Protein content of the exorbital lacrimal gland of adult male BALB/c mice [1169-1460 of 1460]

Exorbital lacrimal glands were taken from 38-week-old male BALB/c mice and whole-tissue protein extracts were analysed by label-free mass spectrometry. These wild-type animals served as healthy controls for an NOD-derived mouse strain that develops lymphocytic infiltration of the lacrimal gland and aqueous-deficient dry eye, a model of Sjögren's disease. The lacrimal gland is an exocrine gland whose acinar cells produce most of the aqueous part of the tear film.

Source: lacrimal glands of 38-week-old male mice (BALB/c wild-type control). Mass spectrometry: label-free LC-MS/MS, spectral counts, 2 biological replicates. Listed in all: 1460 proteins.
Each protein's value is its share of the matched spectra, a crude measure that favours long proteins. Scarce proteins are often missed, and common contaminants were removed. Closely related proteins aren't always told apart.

| Rank | Gene | Protein id | Description | Abundance (ppm) | Detected in |
| --- | --- | --- | --- | --- | --- |
| 1169 | Sec23a | Q01405 | Protein transport protein Sec23A | 110 | 2/2 |
| 1170 | Rps19 | Q9CZX8 | Small ribosomal subunit protein eS19 | 110 | 2/2 |
| 1171 | Rhob | P62746 | Rho-related GTP-binding protein RhoB | 110 | 2/2 |
| 1172 | Auh | Q9JLZ3 | Methylglutaconyl-CoA hydratase, mitochondrial | 110 | 2/2 |
| 1173 | A2ml1 | Q3UU35 | Alpha-2-macroglobulin-like protein 1 | 110 | 2/2 |
| 1174 | Rps23 | P62267 | Small ribosomal subunit protein uS12 | 110 | 2/2 |
| 1175 | Atp1b3 | P97370 | Sodium/potassium-transporting ATPase subunit beta-3 | 110 | 2/2 |
| 1176 | Ighm | P01872 | Immunoglobulin heavy constant mu | 110 | 2/2 |
| 1177 | Ctsb | P10605 | Cathepsin B | 110 | 2/2 |
| 1178 | Cyp27a1 | Q9DBG1 | Sterol 26-hydroxylase, mitochondrial | 110 | 2/2 |
| 1179 | Herpud1 | Q9JJK5 | Homocysteine-responsive endoplasmic reticulum-resident ubiquitin-like domain member 1 protein | 110 | 2/2 |
| 1180 | Abhd14b | Q8VCR7 | Putative protein-lysine deacylase ABHD14B | 110 | 2/2 |
| 1181 | Ndufa13 | Q9ERS2 | NADH dehydrogenase [ubiquinone] 1 alpha subcomplex subunit 13 | 110 | 2/2 |
| 1182 | Gmps | Q3THK7 | GMP synthase [glutamine-hydrolyzing] | 110 | 2/2 |
| 1183 | Vta1 | Q9CR26 | Vacuolar protein sorting-associated protein VTA1 homolog | 110 | 2/2 |
| 1184 | Skic3 | F8VPK0 | Superkiller complex protein 3 | 110 | 2/2 |
| 1185 | Cav1 | P49817 | Caveolin-1 | 110 | 2/2 |
| 1186 | Gorasp1 | Q91X51 | Golgi reassembly-stacking protein 1 | 110 | 2/2 |
| 1187 | Tpd52l1 | O54818 | Tumor protein D53 | 110 | 2/2 |
| 1188 | Atp5me | Q06185 | ATP synthase F(0) complex subunit e, mitochondrial | 110 | 2/2 |
| 1189 | Atp5mg | Q9CPQ8 | ATP synthase F(0) complex subunit g, mitochondrial | 110 | 2/2 |
| 1190 | Ogn | Q62000 | Mimecan | 110 | 2/2 |
| 1191 | Vac14 | Q80WQ2 | Protein VAC14 homolog | 110 | 2/2 |
| 1192 | Slc1a5 | P51912 | Neutral amino acid transporter B(0) | 110 | 2/2 |
| 1193 | U2af2 | P26369 | Splicing factor U2AF 65 kDa subunit | 110 | 2/2 |
| 1194 | 9530002B09Rik | Q9EPV7 | AUMP | 110 | 2/2 |
| 1195 | Stxbp2 | Q64324 | Syntaxin-binding protein 2 | 110 | 2/2 |
| 1196 | Ehd2 | Q8BH64 | EH domain-containing protein 2 | 110 | 2/2 |
| 1197 | Ppp2ca | P63330 | Serine/threonine-protein phosphatase 2A catalytic subunit alpha isoform | 110 | 2/2 |
| 1198 | Rpl23a | P62751 | Large ribosomal subunit protein uL23 | 110 | 2/2 |
| 1199 | Cracr2a | Q3UP38 | EF-hand calcium-binding domain-containing protein 4B | 110 | 2/2 |
| 1200 | Cog3 | Q8CI04 | Conserved oligomeric Golgi complex subunit 3 | 110 | 2/2 |
| 1201 | Fermt2 | Q8CIB5 | Fermitin family homolog 2 | 110 | 2/2 |
| 1202 | Pof1b | Q8K4L4 | Protein POF1B | 110 | 2/2 |
| 1203 | Slc30a7 | Q9JKN1 | Zinc transporter 7 | 110 | 2/2 |
| 1204 | Ca1 | P13634 | Carbonic anhydrase 1 | 110 | 2/2 |
| 1205 | Plxnb2 | B2RXS4 | Plexin-B2 | 110 | 2/2 |
| 1206 | Ergic2 | Q9CR89 | Endoplasmic reticulum-Golgi intermediate compartment protein 2 | 110 | 2/2 |
| 1207 | Atp5f1d | Q9D3D9 | ATP synthase F(1) complex subunit delta, mitochondrial | 110 | 2/2 |
| 1208 | Pitpna | P53810 | Phosphatidylinositol transfer protein alpha isoform | 110 | 2/2 |
| 1209 | Bnip1 | Q6QD59 | Vesicle transport protein SEC20 | 110 | 2/2 |
| 1210 | Ubfd1 | Q78JW9 | Ubiquitin domain-containing protein UBFD1 | 110 | 2/2 |
| 1211 | Denr | Q9CQJ6 | Density-regulated protein | 110 | 2/2 |
| 1212 | Atp11a | P98197 | Phospholipid-transporting ATPase IH | 110 | 2/2 |
| 1213 | Esyt1 | Q3U7R1 | Extended synaptotagmin-1 | 110 | 2/2 |
| 1214 | RO60 | O08848 | RNA-binding protein Ro60 | 110 | 2/2 |
| 1215 | Ngly1 | Q9JI78 | Peptide-N(4)-(N-acetyl-beta-glucosaminyl)asparagine amidase | 110 | 2/2 |
| 1216 | Acyp1 | P56376 | Acylphosphatase-1 | 110 | 2/2 |
| 1217 | Clta | O08585 | Clathrin light chain A | 110 | 2/2 |
| 1218 | Oxsr1 | Q6P9R2 | Serine/threonine-protein kinase OSR1 | 110 | 2/2 |
| 1219 | Purb | O35295 | Transcriptional regulator protein Pur-beta | 110 | 2/2 |
| 1220 | Uchl5 | Q9WUP7 | Ubiquitin carboxyl-terminal hydrolase isozyme L5 | 110 | 2/2 |
| 1221 | Derl1 | Q99J56 | Derlin-1 | 110 | 2/2 |
| 1222 | S100a4 | P07091 | Protein S100-A4 | 110 | 2/2 |
| 1223 | Pdap1 | Q3UHX2 | 28 kDa heat- and acid-stable phosphoprotein | 110 | 2/2 |
| 1224 | Col4a1 | P02463 | Collagen alpha-1(IV) chain | 110 | 2/2 |
| 1225 | Vti1b | O88384 | Vesicle transport through interaction with t-SNAREs homolog 1B | 110 | 2/2 |
| 1226 | Xrcc5 | P27641 | X-ray repair cross-complementing protein 5 | 110 | 2/2 |
| 1227 | Mlycd | Q99J39 | Malonyl-CoA decarboxylase, mitochondrial | 110 | 2/2 |
| 1228 | Prpf19 | Q99KP6 | Pre-mRNA-processing factor 19 | 110 | 2/2 |
| 1229 | Pnp | P23492 | Purine nucleoside phosphorylase | 110 | 2/2 |
| 1230 | Ndufs4 | Q9CXZ1 | NADH dehydrogenase [ubiquinone] iron-sulfur protein 4, mitochondrial | 110 | 2/2 |
| 1231 | Lrrc1 | Q80VQ1 | Leucine-rich repeat-containing protein 1 | 110 | 2/2 |
| 1232 | Mecp2 | Q9Z2D6 | Methyl-CpG-binding protein 2 | 110 | 2/2 |
| 1233 | Lamtor1 | Q9CQ22 | Ragulator complex protein LAMTOR1 | 110 | 2/2 |
| 1234 | Acat2 | Q8CAY6 | Acetyl-CoA acetyltransferase, cytosolic | 110 | 2/2 |
| 1235 | Vps45 | P97390 | Vacuolar protein sorting-associated protein 45 | 110 | 2/2 |
| 1236 | Hdgf | P51859 | Hepatoma-derived growth factor | 110 | 2/2 |
| 1237 | Mtnd5 | P03921 | NADH-ubiquinone oxidoreductase chain 5 | 110 | 2/2 |
| 1238 | Col15a1 | O35206 | Collagen alpha-1(XV) chain | 110 | 2/2 |
| 1239 | Echdc2 | Q3TLP5 | Enoyl-CoA hydratase domain-containing protein 2, mitochondrial | 110 | 2/2 |
| 1240 | Prkar2a | P12367 | cAMP-dependent protein kinase type II-alpha regulatory subunit | 110 | 2/2 |
| 1241 | Srsf7 | Q8BL97 | Serine/arginine-rich splicing factor 7 | 110 | 2/2 |
| 1242 | Map2k2 | Q63932 | Dual specificity mitogen-activated protein kinase kinase 2 | 110 | 2/2 |
| 1243 | Clint1 | Q99KN9 | Clathrin interactor 1 | 110 | 2/2 |
| 1244 | Nampt | Q99KQ4 | Nicotinamide phosphoribosyltransferase | 110 | 2/2 |
| 1245 | Spta1 | P08032 | Spectrin alpha chain, erythrocytic 1 | 110 | 2/2 |
| 1246 | Efhd2 | Q9D8Y0 | EF-hand domain-containing protein D2 | 110 | 2/2 |
| 1247 | Ttc39c | Q8VE09 | Tetratricopeptide repeat protein 39C | 110 | 2/2 |
| 1248 | Ctsc | P97821 | Dipeptidyl peptidase 1 | 110 | 2/2 |
| 1249 | Pgm2 | Q7TSV4 | Phosphopentomutase | 110 | 2/2 |
| 1250 | Erlec1 | Q8VEH8 | Endoplasmic reticulum lectin 1 | 110 | 2/2 |
| 1251 | Puf60 | Q3UEB3 | Poly(U)-binding-splicing factor PUF60 | 110 | 2/2 |
| 1252 | Nmral1 | Q8K2T1 | NmrA-like family domain-containing protein 1 | 110 | 2/2 |
| 1253 | Ywhah | P68510 | 14-3-3 protein eta | 110 | 2/2 |
| 1254 | Idh3b | Q91VA7 | Isocitrate dehydrogenase | 110 | 2/2 |
| 1255 | Cog1 | Q9Z160 | Conserved oligomeric Golgi complex subunit 1 | 110 | 2/2 |
| 1256 | Abhd11 | Q8K4F5 | sn-1-specific diacylglycerol lipase ABHD11 | 110 | 2/2 |
| 1257 | Clptm1l | Q8BXA5 | Lipid scramblase CLPTM1L | 110 | 2/2 |
| 1258 | Edem3 | Q2HXL6 | ER degradation-enhancing alpha-mannosidase-like protein 3 | 110 | 2/2 |
| 1259 | Pabpc4 | Q99LF8 | Polyadenylate-binding protein | 110 | 2/2 |
| 1260 | Ces1e | Q64176 | Carboxylesterase 1E | 110 | 2/2 |
| 1261 | Akr1b10 | Q8BIV6 | aldose reductase | 110 | 2/2 |
| 1262 | Tsn | Q62348 | Translin | 110 | 2/2 |
| 1263 | Hsd17b12 | O70503 | Very-long-chain 3-oxoacyl-CoA reductase | 110 | 2/2 |
| 1264 | Comt | O88587 | Catechol O-methyltransferase | 110 | 2/2 |
| 1265 | Thrap3 | Q569Z6 | Thyroid hormone receptor-associated protein 3 | 110 | 2/2 |
| 1266 | Nit2 | Q9JHW2 | Omega-amidase NIT2 | 110 | 2/2 |
| 1267 | Ndufb8 | Q9D6J5 | NADH dehydrogenase [ubiquinone] 1 beta subcomplex subunit 8, mitochondrial | 110 | 2/2 |
| 1268 | Eif2b4 | Q61749 | Translation initiation factor eIF2B subunit delta | 110 | 2/2 |
| 1269 | Hpcal1 | P62748 | Hippocalcin-like protein 1 | 110 | 2/2 |
| 1270 | Lactb | Q9EP89 | Serine beta-lactamase-like protein LACTB, mitochondrial | 110 | 2/2 |
| 1271 | Rps15 | P62843 | Small ribosomal subunit protein uS19 | 110 | 2/2 |
| 1272 | Dync1li2 | Q6PDL0 | Cytoplasmic dynein 1 light intermediate chain 2 | 110 | 2/2 |
| 1273 | Arf6 | P62331 | ADP-ribosylation factor 6 | 110 | 2/2 |
| 1274 | Eif1 | P48024 | Eukaryotic translation initiation factor 1 | 110 | 2/2 |
| 1275 | Msi2 | Q920Q6 | RNA-binding protein Musashi homolog 2 | 110 | 2/2 |
| 1276 | Mtap | Q9CQ65 | S-methyl-5'-thioadenosine phosphorylase | 110 | 2/2 |
| 1277 | FAM120A | Q6A0A9 | Constitutive coactivator of PPAR-gamma-like protein 1 | 110 | 2/2 |
| 1278 | Cttn | Q60598 | Src substrate cortactin | 110 | 2/2 |
| 1279 | Actr1a | P61164 | Alpha-centractin | 110 | 2/2 |
| 1280 | Uap1l1 | Q3TW96 | UDP-N-acetylhexosamine pyrophosphorylase-like protein 1 | 110 | 2/2 |
| 1281 | Zmpste24 | Q80W54 | CAAX prenyl protease 1 homolog | 110 | 2/2 |
| 1282 | Atp6v0c | P63082 | V-type proton ATPase 16 kDa proteolipid subunit c | 110 | 2/2 |
| 1283 | Gnai2 | P08752 | Guanine nucleotide-binding protein G(i) subunit alpha-2 | 110 | 2/2 |
| 1284 | Dcxr | Q91X52 | L-xylulose reductase | 110 | 2/2 |
| 1285 | Ap2a1 | P17426 | AP-2 complex subunit alpha-1 | 110 | 2/2 |
| 1286 | Ube2v1 | Q9CZY3 | Ubiquitin-conjugating enzyme E2 variant 1 | 110 | 2/2 |
| 1287 | Tmpo | Q61029 | Lamina-associated polypeptide 2, isoforms beta/delta/epsilon/gamma | 110 | 2/2 |
| 1288 | Aqp5 | Q9WTY4 | Aquaporin-5 | 110 | 2/2 |
| 1289 | Fbl | P35550 | rRNA 2'-O-methyltransferase fibrillarin | 110 | 2/2 |
| 1290 | Efr3a | Q8BG67 | Protein EFR3 homolog A | 110 | 2/2 |
| 1291 | Ubxn4 | Q8VCH8 | UBX domain-containing protein 4 | 110 | 2/2 |
| 1292 | Cutc | Q9D8X1 | Copper homeostasis protein cutC homolog | 110 | 2/2 |
| 1293 | Arl6ip5 | Q8R5J9 | PRA1 family protein 3 | 110 | 2/2 |
| 1294 | Hnrnpf | Q9Z2X1 | Heterogeneous nuclear ribonucleoprotein F | 110 | 2/2 |
| 1295 | Dhrs1 | Q99L04 | Dehydrogenase/reductase SDR family member 1 | 110 | 2/2 |
| 1296 | Elavl1 | P70372 | ELAV-like protein 1 | 110 | 2/2 |
| 1297 | Echdc1 | Q9D9V3 | Ethylmalonyl-CoA decarboxylase | 100 | 1/2 |
| 1298 | Cbr4 | Q91VT4 | 3-oxoacyl-[acyl-carrier-protein] reductase | 100 | 1/2 |
| 1299 | Myl12b | Q3THE2 | Myosin regulatory light chain 12B | 100 | 1/2 |
| 1300 | Birc6 | O88738 | Dual E2 ubiquitin-conjugating enzyme/E3 ubiquitin-protein ligase BIRC6 | 100 | 1/2 |
| 1301 | Dcakd | Q8BHC4 | Dephospho-CoA kinase domain-containing protein | 100 | 1/2 |
| 1302 | Pon2 | Q62086 | Serum paraoxonase/arylesterase 2 | 100 | 1/2 |
| 1303 | Usp9x | P70398 | Ubiquitin carboxyl-terminal hydrolase 9X | 100 | 1/2 |
| 1304 | Txndc11 | Q8K2W3 | Thioredoxin domain-containing protein 11 | 100 | 1/2 |
| 1305 | Cad | B2RQC6 | Multifunctional protein CAD | 100 | 1/2 |
| 1306 | Pigs | Q6PD26 | GPI-anchor transamidase component PIGS | 100 | 1/2 |
| 1307 | Eea1 | Q8BL66 | Early endosome antigen 1 | 100 | 1/2 |
| 1308 | Stat3 | P42227 | Signal transducer and activator of transcription 3 | 100 | 1/2 |
| 1309 | Exoc1 | Q8R3S6 | Exocyst complex component 1 | 82 | 2/2 |
| 1310 | Dbnl | Q62418 | Drebrin-like protein | 82 | 2/2 |
| 1311 | Tbc1d15 | Q9CXF4 | TBC1 domain family member 15 | 82 | 2/2 |
| 1312 | Sypl1 | O09117 | Synaptophysin-like protein 1 | 82 | 2/2 |
| 1313 | Rabac1 | Q9Z0S9 | Prenylated Rab acceptor protein 1 | 82 | 2/2 |
| 1314 | Irgm1 | Q60766 | Immunity-related GTPase family M protein 1 | 82 | 2/2 |
| 1315 | Rpl36a | P83882 | Large ribosomal subunit protein eL42 | 82 | 2/2 |
| 1316 | Stx6 | Q9JKK1 | Syntaxin-6 | 82 | 2/2 |
| 1317 | Cog4 | Q8R1U1 | Conserved oligomeric Golgi complex subunit 4 | 82 | 2/2 |
| 1318 | Gss | P51855 | Glutathione synthetase | 82 | 2/2 |
| 1319 | Tagln2 | Q9WVA4 | Transgelin-2 | 82 | 2/2 |
| 1320 | Chmp5 | Q9D7S9 | Charged multivesicular body protein 5 | 82 | 2/2 |
| 1321 | Srrt | Q99MR6 | Serrate RNA effector molecule homolog | 82 | 2/2 |
| 1322 | Prdx4 | O08807 | Peroxiredoxin-4 | 82 | 2/2 |
| 1323 | Gnaq | P21279 | Guanine nucleotide-binding protein G(q) subunit alpha | 82 | 2/2 |
| 1324 | Rab5b | P61021 | Ras-related protein Rab-5B | 82 | 2/2 |
| 1325 | Slc16a1 | P53986 | Monocarboxylate transporter 1 | 82 | 2/2 |
| 1326 | Rangap1 | P46061 | Ran GTPase-activating protein 1 | 82 | 2/2 |
| 1327 | Nudt2 | P56380 | Bis(5'-nucleosyl)-tetraphosphatase [asymmetrical] | 82 | 2/2 |
| 1328 | Cdc5l | Q6A068 | Cell division cycle 5-like protein | 82 | 2/2 |
| 1329 | Edc4 | Q3UJB9 | Enhancer of mRNA-decapping protein 4 | 82 | 2/2 |
| 1330 | Gosr1 | O88630 | Golgi SNAP receptor complex member 1 | 82 | 2/2 |
| 1331 | Idh3g | P70404 | Isocitrate dehydrogenase [NAD] subunit gamma 1, mitochondrial | 82 | 2/2 |
| 1332 | Tor1b | Q9ER41 | Torsin-1B | 82 | 2/2 |
| 1333 | Emc3 | Q99KI3 | ER membrane protein complex subunit 3 | 82 | 2/2 |
| 1334 | Osbpl2 | Q8BX94 | Oxysterol-binding protein-related protein 2 | 82 | 2/2 |
| 1335 | Ptgr3 | Q8BGC4 | Prostaglandin reductase-3 | 82 | 2/2 |
| 1336 | Ruvbl1 | P60122 | RuvB-like 1 | 82 | 2/2 |
| 1337 | Rcc1 | Q8VE37 | Regulator of chromosome condensation | 82 | 2/2 |
| 1338 | Sf3b3 | Q921M3 | Splicing factor 3B subunit 3 | 82 | 2/2 |
| 1339 | Fam174b | Q8K064 | Membrane protein FAM174B | 82 | 2/2 |
| 1340 | Dkc1 | Q9ESX5 | H/ACA ribonucleoprotein complex subunit DKC1 | 82 | 2/2 |
| 1341 | Plet1 | Q8VEN2 | Placenta-expressed transcript 1 protein | 82 | 2/2 |
| 1342 | Mtatp8 | P03930 | ATP synthase F(0) complex subunit 8 | 82 | 2/2 |
| 1343 | Marcks | P26645 | Myristoylated alanine-rich C-kinase substrate | 82 | 2/2 |
| 1344 | Scamp3 | O35609 | Secretory carrier-associated membrane protein 3 | 79 | 2/2 |
| 1345 | Tmed5 | Q9CXE7 | Transmembrane emp24 domain-containing protein 5 | 79 | 2/2 |
| 1346 | Pdhx | Q8BKZ9 | Pyruvate dehydrogenase protein X component, mitochondrial | 79 | 2/2 |
| 1347 | Csnk2b | P67871 | Casein kinase II subunit beta | 79 | 2/2 |
| 1348 | Ttc39a | A2ACP1 | Tetratricopeptide repeat protein 39A | 79 | 2/2 |
| 1349 | Capn5 | O08688 | Calpain-5 | 79 | 2/2 |
| 1350 | Fam241b | Q9D882 | Protein FAM241B | 79 | 2/2 |
| 1351 | Cth | Q8VCN5 | Cystathionine gamma-lyase | 79 | 2/2 |
| 1352 | Cnbp | P53996 | CCHC-type zinc finger nucleic acid binding protein | 79 | 2/2 |
| 1353 | Hbs1l | Q69ZS7 | HBS1-like protein | 79 | 2/2 |
| 1354 | Ndrg3 | Q9QYF9 | Protein NDRG3 | 79 | 2/2 |
| 1355 | Slc17a5 | Q8BN82 | Sialin | 79 | 2/2 |
| 1356 | Ier3ip1 | Q9CR20 | Immediate early response 3-interacting protein 1 | 79 | 2/2 |
| 1357 | Sirt2 | Q8VDQ8 | NAD-dependent protein deacetylase sirtuin-2 | 79 | 2/2 |
| 1358 | Scamp2 | Q9ERN0 | Secretory carrier-associated membrane protein 2 | 79 | 2/2 |
| 1359 | Chchd2 | Q9D1L0 | Coiled-coil-helix-coiled-coil-helix domain-containing protein 2 | 79 | 2/2 |
| 1360 | Ufd1 | P70362 | Ubiquitin recognition factor in ER-associated degradation protein 1 | 79 | 2/2 |
| 1361 | Sytl1 | Q99N80 | Synaptotagmin-like protein 1 | 79 | 2/2 |
| 1362 | Pex11g | Q6P6M5 | Peroxisomal membrane protein 11C | 79 | 2/2 |
| 1363 | Derl2 | Q8BNI4 | Derlin-2 | 79 | 2/2 |
| 1364 | Ndufb5 | Q9CQH3 | NADH dehydrogenase [ubiquinone] 1 beta subcomplex subunit 5, mitochondrial | 79 | 2/2 |
| 1365 | Ndufb3 | Q9CQZ6 | NADH dehydrogenase [ubiquinone] 1 beta subcomplex subunit 3 | 79 | 2/2 |
| 1366 | Yipf5 | Q9EQQ2 | Protein YIPF5 | 79 | 2/2 |
| 1367 | Lztfl1 | Q9JHQ5 | Leucine zipper transcription factor-like protein 1 | 79 | 2/2 |
| 1368 | Mapk9 | Q9WTU6 | Mitogen-activated protein kinase 9 | 79 | 2/2 |
| 1369 | Plpbp | Q9Z2Y8 | Pyridoxal phosphate homeostasis protein | 79 | 2/2 |
| 1370 | Poldip2 | Q91VA6 | Polymerase delta-interacting protein 2 | 79 | 2/2 |
| 1371 | Eif2b2 | Q99LD9 | Translation initiation factor eIF2B subunit beta | 79 | 2/2 |
| 1372 | Cdc37 | Q61081 | Hsp90 co-chaperone Cdc37 | 79 | 2/2 |
| 1373 | Cox5b | P19536 | Cytochrome c oxidase subunit 5B, mitochondrial | 79 | 2/2 |
| 1374 | Ubqln2 | Q9QZM0 | Ubiquilin-2 | 79 | 2/2 |
| 1375 | Alg3 | Q8K2A8 | Dol-P-Man:Man(5)GlcNAc(2)-PP-Dol alpha-1,3-mannosyltransferase | 79 | 2/2 |
| 1376 | Alg9 | Q8VDI9 | Alpha-1,2-mannosyltransferase ALG9 | 79 | 2/2 |
| 1377 | Acp1 | Q9D358 | Low molecular weight phosphotyrosine protein phosphatase | 79 | 2/2 |
| 1378 | Pnpo | Q91XF0 | Pyridoxine-5'-phosphate oxidase | 79 | 2/2 |
| 1379 | Eps8l2 | Q99K30 | Epidermal growth factor receptor kinase substrate 8-like protein 2 | 79 | 2/2 |
| 1380 | Skp1 | Q9WTX5 | S-phase kinase-associated protein 1 | 79 | 2/2 |
| 1381 | Abcf3 | Q8K268 | ATP-binding cassette sub-family F member 3 | 79 | 2/2 |
| 1382 | Cox6b1 | P56391 | Cytochrome c oxidase subunit 6B1 | 79 | 2/2 |
| 1383 | Mif | P34884 | Macrophage migration inhibitory factor | 79 | 2/2 |
| 1384 | Eci2 | Q9WUR2 | Enoyl-CoA delta isomerase 2 | 79 | 2/2 |
| 1385 | Ranbp1 | P34022 | Ran-specific GTPase-activating protein | 79 | 2/2 |
| 1386 | Macrod1 | Q922B1 | ADP-ribose glycohydrolase MACROD1 | 79 | 2/2 |
| 1387 | Txnrd1 | Q9JMH6 | Thioredoxin reductase 1, cytoplasmic | 79 | 2/2 |
| 1388 | Ykt6 | Q9CQW1 | Synaptobrevin homolog YKT6 | 79 | 2/2 |
| 1389 | Gale | Q8R059 | UDP-glucose 4-epimerase | 79 | 2/2 |
| 1390 | Ccar1 | Q8CH18 | Cell division cycle and apoptosis regulator protein 1 | 79 | 2/2 |
| 1391 | Psme1 | P97371 | Proteasome activator complex subunit 1 | 79 | 2/2 |
| 1392 | Gsn | P13020 | Gelsolin | 79 | 2/2 |
| 1393 | Snu13 | Q9D0T1 | NHP2-like protein 1 | 79 | 2/2 |
| 1394 | Soat1 | Q61263 | Sterol O-acyltransferase 1 | 79 | 2/2 |
| 1395 | Fam3c | Q91VU0 | Protein FAM3C | 79 | 2/2 |
| 1396 | Trabd | Q99JY4 | TraB domain-containing protein | 79 | 2/2 |
| 1397 | Gstm5 | P48774 | Glutathione S-transferase Mu 5 | 79 | 2/2 |
| 1398 | Ankfy1 | Q810B6 | Rabankyrin-5 | 79 | 2/2 |
| 1399 | Galk2 | Q68FH4 | N-acetylgalactosamine kinase | 79 | 2/2 |
| 1400 | Sorbs2 | Q3UTJ2 | Sorbin and SH3 domain-containing protein 2 | 79 | 2/2 |
| 1401 | Rpl13a | P19253 | Large ribosomal subunit protein uL13 | 79 | 2/2 |
| 1402 | Asah1 | Q9WV54 | Acid ceramidase | 79 | 2/2 |
| 1403 | Rab5c | P35278 | Ras-related protein Rab-5C | 79 | 2/2 |
| 1404 | Arhgdib | Q61599 | Rho GDP-dissociation inhibitor 2 | 79 | 2/2 |
| 1405 | Tpm4 | Q6IRU2 | Tropomyosin alpha-4 chain | 79 | 2/2 |
| 1406 | Hnrnpd | Q60668 | Heterogeneous nuclear ribonucleoprotein D0 | 79 | 2/2 |
| 1407 | Snx2 | Q9CWK8 | Sorting nexin-2 | 79 | 2/2 |
| 1408 | Hk1 | P17710 | Hexokinase-1 | 79 | 2/2 |
| 1409 | Tpr | F6ZDS4 | Nucleoprotein TPR | 79 | 2/2 |
| 1410 | Srsf2 | Q62093 | Serine/arginine-rich splicing factor 2 | 79 | 2/2 |
| 1411 | Kctd12 | Q6WVG3 | BTB/POZ domain-containing protein KCTD12 | 79 | 2/2 |
| 1412 | Pds5a | Q6A026 | Sister chromatid cohesion protein PDS5 homolog A | 79 | 2/2 |
| 1413 | Hexa | P29416 | Beta-hexosaminidase subunit alpha | 79 | 2/2 |
| 1414 | Eif4a3 | Q91VC3 | Eukaryotic initiation factor 4A-III | 79 | 2/2 |
| 1415 | Scrib | Q80U72 | Protein scribble homolog | 79 | 2/2 |
| 1416 | Arpc2 | Q9CVB6 | Actin-related protein 2/3 complex subunit 2 | 79 | 2/2 |
| 1417 | Tsnax | Q9QZE7 | Translin-associated protein X | 79 | 2/2 |
| 1418 | Sephs1 | Q8BH69 | Selenide, water dikinase 1 | 79 | 2/2 |
| 1419 | Cald1 | E9QA15 | Caldesmon 1 | 79 | 2/2 |
| 1420 | Apeh | Q8R146 | Acylamino-acid-releasing enzyme | 79 | 2/2 |
| 1421 | Ciapin1 | Q8WTY4 | Anamorsin | 79 | 2/2 |
| 1422 | Nsd1 | O88491 | Histone-lysine N-methyltransferase, H3 lysine-36 specific | 79 | 2/2 |
| 1423 | Clptm1 | Q8VBZ3 | Putative lipid scramblase CLPTM1 | 79 | 2/2 |
| 1424 | Arfgap1 | Q9EPJ9 | ADP-ribosylation factor GTPase-activating protein 1 | 79 | 2/2 |
| 1425 | Slc38a10 | Q5I012 | Solute carrier family 38 member 10 | 79 | 2/2 |
| 1426 | Timm50 | Q9D880 | Mitochondrial import inner membrane translocase subunit TIM50 | 79 | 2/2 |
| 1427 | Tmem87a | Q8BXN9 | Transmembrane protein 87A | 79 | 2/2 |
| 1428 | Lmf1 | Q3U3R4 | Lipase maturation factor 1 | 79 | 2/2 |
| 1429 | Ptpn1 | P35821 | Tyrosine-protein phosphatase non-receptor type 1 | 79 | 2/2 |
| 1430 | Psmd8 | Q9CX56 | 26S proteasome non-ATPase regulatory subunit 8 | 79 | 2/2 |
| 1431 | Ddx19a | Q61655 | ATP-dependent RNA helicase DDX19A | 79 | 2/2 |
| 1432 | Galns | Q571E4 | N-acetylgalactosamine-6-sulfatase | 79 | 2/2 |
| 1433 | Adpgk | Q8VDL4 | ADP-dependent glucokinase | 79 | 2/2 |
| 1434 | Tm9sf4 | Q8BH24 | Transmembrane 9 superfamily member 4 | 79 | 2/2 |
| 1435 | Jagn1 | Q5XKN4 | Protein jagunal homolog 1 | 79 | 2/2 |
| 1436 | Blmh | Q8R016 | Bleomycin hydrolase | 79 | 2/2 |
| 1437 | Cast | P51125 | Calpastatin | 79 | 2/2 |
| 1438 | Prpf40a | Q9R1C7 | Pre-mRNA-processing factor 40 homolog A | 79 | 2/2 |
| 1439 | Adrm1 | Q9JKV1 | Proteasomal ubiquitin receptor ADRM1 | 79 | 2/2 |
| 1440 | Hmgn5 | Q9JL35 | High mobility group nucleosome-binding domain-containing protein 5 | 77 | 1/2 |
| 1441 | Tmtc3 | Q8BRH0 | Protein O-mannosyl-transferase TMTC3 | 77 | 1/2 |
| 1442 | Vwa5a | Q99KC8 | von Willebrand factor A domain-containing protein 5A | 77 | 1/2 |
| 1443 | Dnaja4 | Q9JMC3 | DnaJ homolog subfamily A member 4 | 77 | 1/2 |
| 1444 | M6pr | P24668 | Cation-dependent mannose-6-phosphate receptor | 77 | 1/2 |
| 1445 | Akap9 | Q70FJ1 | A-kinase anchor protein 9 | 77 | 1/2 |
| 1446 | Osbpl8 | B9EJ86 | Oxysterol-binding protein-related protein 8 | 77 | 1/2 |
| 1447 | Golga4 | Q91VW5 | Golgin subfamily A member 4 | 77 | 1/2 |
| 1448 | Pxn | Q8VI36 | Paxillin | 77 | 1/2 |
| 1449 | Agk | Q9ESW4 | Acylglycerol kinase, mitochondrial | 77 | 1/2 |
| 1450 | Arfip1 | G5E8V9 | Arfaptin-1 | 77 | 1/2 |
| 1451 | Prep | Q9QUR6 | Prolyl endopeptidase | 77 | 1/2 |
| 1452 | Ipo7 | Q9EPL8 | Importin-7 | 77 | 1/2 |
| 1453 | Dpysl2 | O08553 | Dihydropyrimidinase-related protein 2 | 77 | 1/2 |
| 1454 | Lmf2 | Q8C3X8 | Lipase maturation factor 2 | 77 | 1/2 |
| 1455 | Cab39 | Q06138 | Calcium-binding protein 39 | 77 | 1/2 |
| 1456 | Hba-a1 | Q91VB8 | Alpha globin 1 | 77 | 1/2 |
| 1457 | Rusf1 | Q91W34 | RUS family member 1 | 77 | 1/2 |
| 1458 | Fam20b | Q8VCS3 | Glycosaminoglycan xylosylkinase | 77 | 1/2 |
| 1459 | Abcb7 | Q61102 | Iron-sulfur clusters transporter ABCB7, mitochondrial | 77 | 1/2 |
| 1460 | Afdn | Q9QZQ1 | Afadin | 77 | 1/2 |